**Montanic acid**

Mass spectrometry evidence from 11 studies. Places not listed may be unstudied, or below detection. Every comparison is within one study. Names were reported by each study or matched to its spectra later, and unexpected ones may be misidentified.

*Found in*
  blood serum (Homo sapiens) | 2 studies
  basal ganglia (Mus musculus) | 2 studies
  cerebellum (Mus musculus) | 2 studies
  cerebral cortex (Mus musculus) | 2 studies
  hippocampus (Mus musculus) | 2 studies
  hypothalamus (Mus musculus) | 2 studies
  medulla (Mus musculus) | 2 studies
  midbrain (Mus musculus) | 2 studies
  olfactory bulb (Mus musculus) | 2 studies
  pons (Mus musculus) | 2 studies
  thalamus (Mus musculus) | 2 studies
  cultured cells (Acinetobacter johnsonii) | 1 study
  cultured cells (Acinetobacter radioresistens) | 1 study
  cultured cells (Escherichia coli) | 1 study
  fruit (Fragaria x ananassa) | 1 study
  leaf (Lactuca sativa) | 1 study
  fruit (Malus domestica) | 1 study
  cecal contents (Mus musculus) | 1 study
  cecal contents (Mus musculus with Bacteroides thetaiotaomicron with Clostridium sporogenes with Escherichia coli) | 1 study
  cecal contents (Mus musculus with Bacteroides thetaiotaomicron with Clostridium sporogenes with Escherichia coli with Clostridioides difficile) | 1 study
  heart (Mus musculus) | 1 study
  liver (Mus musculus) | 1 study
  leaf (Ocimum basilicum) | 1 study
  whole plant (Oryza sativa) | 1 study

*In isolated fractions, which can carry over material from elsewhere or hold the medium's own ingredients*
  cultured cells, culture medium (Acinetobacter johnsonii) | 1 study
  cultured cells, culture medium (Acinetobacter radioresistens) | 1 study